## Probable N-acetyltransferase san (san) in Drosophila melanogaster [Q9NHD5]

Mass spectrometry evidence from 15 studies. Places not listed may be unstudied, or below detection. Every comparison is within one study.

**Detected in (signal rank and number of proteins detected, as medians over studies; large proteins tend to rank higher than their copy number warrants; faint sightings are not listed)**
* preblastoderm embryo extract	#710 of 2500 (1 study)
* embryo	#700 of 1600 (1 study)
* testis	#1700 of 5700 (1 study)
* prepupa	#1900 of 6900 (1 study)
* larva	#1800 of 5100 (2 studies, 1600 to 1900)
* S2R+ cells	#2000 of 4200 (1 study)
* head	#2200 of 4600 (4 studies, 600 to 2400)
* whole body	#2700 of 4900 (2 studies, 970 to 4500)

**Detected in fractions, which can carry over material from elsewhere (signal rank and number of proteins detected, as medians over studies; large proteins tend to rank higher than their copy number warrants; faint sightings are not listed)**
* L2-4 cells, soluble nuclear extract	#420 of 3800 (1 study)
* L2-4 cells, chromatin	#470 of 3400 (1 study)
* Kc167 cells, nucleus	#780 of 3600 (1 study)
* L2-4 cells, cytoplasm	#870 of 3300 (1 study)
* L2-4 cells, membranes	#960 of 3900 (1 study)
* L2-4 cells, final pellet	#980 of 3300 (1 study)

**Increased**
* dissected guts of adult female Drosophila melanogaster; P. entomophila infection (16 h) vs uninfected: 1.5x (n=5)

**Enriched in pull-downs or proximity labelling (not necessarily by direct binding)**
* NeutrAvidin pull-downs of biotinylated proteins from fat body of Drosophila melanogaster larvae 6 h after wing imaginal disc ablation; cytosolic V5-TurboID vs lacZ without TurboID: 13x (n=3)
* NeutrAvidin pull-downs of biotinylated proteins from fat body of Drosophila melanogaster larvae 0 h after wing imaginal disc ablation; cytosolic V5-TurboID vs lacZ without TurboID: 3.8x (n=3)